== SOX11 – Transcription factor SOX-11 in Homo sapiens ==

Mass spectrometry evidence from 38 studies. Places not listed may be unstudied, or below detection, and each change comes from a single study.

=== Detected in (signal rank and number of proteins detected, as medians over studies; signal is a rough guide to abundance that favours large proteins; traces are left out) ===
* MAST109 cells: rank 1700 of 8700 (1 study)
* breast: rank 1900 of 5900 (1 study)
* KCNR cells: rank 2400 of 8700 (1 study)
* Mast97 cells: rank 2400 of 8700 (1 study)
* embryoid bodies: rank 2800 of 7200 (1 study)
* SH-SY5Y cells: rank 3700 of 9400 (5 studies, 2800 to 5700)
* neural progenitor cells: rank 3000 of 5700 (1 study)
* double-positive cells: rank 3100 of 5800 (1 study)
* neurons: rank 3200 of 5800 (1 study)
* telencephalic organoids: rank 3300 of 5900 (1 study)
* iPSC-derived retinal pigment epithelium: rank 3800 of 7600 (1 study)
* pancreatic neuroendocrine neoplasm: rank 3900 of 7000 (1 study)
* iPSC-derived neuronal cells: rank 4100 of 7600 (1 study)
* RKO cells: rank 4100 of 7300 (1 study)
* NB1 cells: rank 4000 of 6700 (1 study)
* induced pluripotent stem cells: rank 4300 of 7600 (2 studies, 3800 to 4800)
* iPSC-derived neural cells: rank 4700 of 8300 (1 study)
* cerebral organoids: rank 4600 of 7700 (2 studies, 3900 to 5200)
* embryonic stem cells: rank 5000 of 9300 (2 studies, 4600 to 5500)
* cortical organoids: rank 4200 of 6100 (1 study)
* SW620 cells: rank 5400 of 7900 (1 study)
* iPSC-derived dopaminergic neurons: rank 6000 of 8800 (1 study)

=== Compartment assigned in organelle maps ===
* nucleus: NCI-H1975 cells, iNeurons

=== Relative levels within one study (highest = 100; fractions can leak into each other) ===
* HCC70 cells 100, HCC1954 cells 95, HCC1569 cells 95, LCC2 cells 92, down to BT-549 cells 44
* CAL-51 cells 100, MCF7 cells 70, T47D cells 57, MDA-MB-157 cells 55, down to BT-20 cells 40
* SUM185PE cells 100, HCC1599 cells 69, BT-549 cells 63, HCC1937 cells 57, down to MDA-MB-453 cells 41
* embryoid bodies 100, induced pluripotent stem cells 57, foreskin fibroblasts 24
* fractions of neural stem cells: nucleus 100, whole 32, cytosol 17

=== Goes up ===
* gefitinib (48 h) vs untreated, both with control siRNA, in human A431 epidermoid carcinoma cells: 1.5x (n=3)
* cortical organoids (IDMA medium) vs undifferentiated iPSCs, in 10-week cortical organoids differentiated from human induced pluripotent stem cells vs human induced pluripotent stem cells (UCLiOO017-A-1 line): 1.9x (n=3)
* embryoid bodies vs iPSCs, in embryoid bodies differentiated from human hi12 iPSCs vs human hi12 induced pluripotent stem cells: 1.6x (n=3)
* 8 uM Bortezomib (4 h) vs untreated, proliferative cells, in human IMR90 lung fibroblasts: 2.9x (n=4)
* 8 uM Bortezomib (4 h) vs untreated, senescent cells, in human IMR90 lung fibroblasts: 2.2x (n=4)
* day 2 vs day 0 of neuronal differentiation, in H9 human embryonic stem cells differentiating into induced neurons by NGN2 induction: 1.4x (n=2)
* day 4 vs day 0 of neuronal differentiation, in H9 human embryonic stem cells differentiating into induced neurons by NGN2 induction: 2x (n=2)
* day 6 vs day 0 of neuronal differentiation, in H9 human embryonic stem cells differentiating into induced neurons by NGN2 induction: 2.6x (n=2)
* day 8 vs day 0 of neuronal differentiation, in H9 human embryonic stem cells differentiating into induced neurons by NGN2 induction: 4.3x (n=2); this study has 2 more such comparisons
* day 3 of neuronal differentiation vs undifferentiated iPSCs, in human KOLF2.1J iPSCs differentiated into neurons in culture: 2.4x (n=5)
* day 7 of neuronal differentiation vs undifferentiated iPSCs, in human KOLF2.1J iPSCs differentiated into neurons in culture: 3.4x (n=5)
* day 10 of neuronal differentiation vs undifferentiated iPSCs, in human KOLF2.1J iPSCs differentiated into neurons in culture: 3x (n=5)
* day 14 of neuronal differentiation vs undifferentiated iPSCs, in human KOLF2.1J iPSCs differentiated into neurons in culture: 1.9x (n=5)
* day 21 of neuronal differentiation vs undifferentiated iPSCs, in human KOLF2.1J iPSCs differentiated into neurons in culture: 1.7x (n=5)
* day 5 vs day 3 of doxycycline-induced NGN3 differentiation, in human NGN3-inducible iPSC-derived neurons (NGN3m line) differentiated in culture: quantified only in Day 5 (n=3)
* day 120 vs day 40 in hSYN1::dTomato+ neurons, in hSYN1::dTomato-positive cells FACS-sorted from telencephalic organoids grown from human H9 dual reporter stem cells: 1.7x (n=3)
* VZV infection (48 h) vs uninfected, in human SK-N-BE2 neuroblastoma cells: 1.5x (n=12)
* SW620 vs SW480 cells, in human SW620 colorectal adenocarcinoma cells vs human SW480 colorectal adenocarcinoma cells: 1.4x (n=3)

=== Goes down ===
* vemurafenib (24 h) vs untreated, in human A375 melanoma cells: quantified only in untreated (n=3)
* riboflavin-deficient vs 1 µM riboflavin medium, 96 h, in human A375 melanoma cells: 1.8x (n=5)
* embryoid body differentiation vs undifferentiated stem cells, in embryoid bodies differentiated from human HS980 embryonic stem cells vs human HS980 embryonic stem cells: 2.1x (n=3)
* COX6B1 knockout vs wild type, in human HEK293 cells: quantified only in Wild type (n=3)
* DMAG-17 (3 days) vs untreated, in proliferative early-passage human IMR90 lung fibroblasts: 2.3x (n=3)
* replicative senescence vs proliferative, both treated with 8 uM Bortezomib for 4 h, in human IMR90 lung fibroblasts: 1.6x (n=4)
* ATG12 knockout vs wild type, in day-12 induced neurons derived from human H9 embryonic stem cells: 1.5x (n=3)
* H1N1 (MOI 5, 48 h) vs mock infection, in human iPSC-derived (KOLF2.1J) neurons differentiated for 21 days: 3.4x (n=3)
* H1N1 (MOI 5, 5 days) vs mock infection, in human iPSC-derived (KOLF2.1J) neurons differentiated for 21 days: 2.5x (n=3)
* HSV-1 (MOI 1, 5 days) vs mock infection, in human iPSC-derived (KOLF2.1J) neurons differentiated for 21 days: 2.8x (n=3)

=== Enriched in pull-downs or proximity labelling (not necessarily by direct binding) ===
* SOX11 antibody pull-down vs IgG control, in anti-SOX11 or IgG co-immunoprecipitations from formaldehyde-crosslinked human Granta-519 mantle cell lymphoma cells: quantified only in Granta SOX11 IP (n=3)
* SOX11 antibody pull-down vs IgG control, in anti-SOX11 or IgG co-immunoprecipitations from formaldehyde-crosslinked human JeKo-1 mantle cell lymphoma cells: quantified only in JeKo-1 SOX11 IP (n=3)

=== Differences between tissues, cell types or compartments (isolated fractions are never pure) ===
* nucleus vs cytosol, resting cells, in Homo sapiens CD4+ T cells: 21x higher (n=3)
* nuclear fraction vs cytoplasmic fraction, in Homo sapiens HEK293F cells: 4.7x higher (n=4)
* nucleus vs whole cell input, in human neural stem cells: 3.1x higher (n=4)
* nucleus vs cytosol, in human neural stem cells: 5.4x higher (n=4)
* hSYN1::dTomato+ neurons vs SOX2::EGFP+ progenitors at day 90, in Homo sapiens: 1.3x higher (n=3)
* hSYN1::dTomato+ neurons vs SOX2::EGFP+ progenitors at day 120, in Homo sapiens: 1.5x higher (n=3)

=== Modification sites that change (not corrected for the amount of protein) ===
* S137 phosphorylation (P35716): 30 min anti-IgM stimulation vs unstimulated, both with DMSO solvent, in human BL-2 Burkitt lymphoma cells: 1.4x lower (n=2)
* S278 phosphorylation (P35716): 10% serum (10 min) vs untreated, in human BT-474 cells: 1.7x higher (n=4)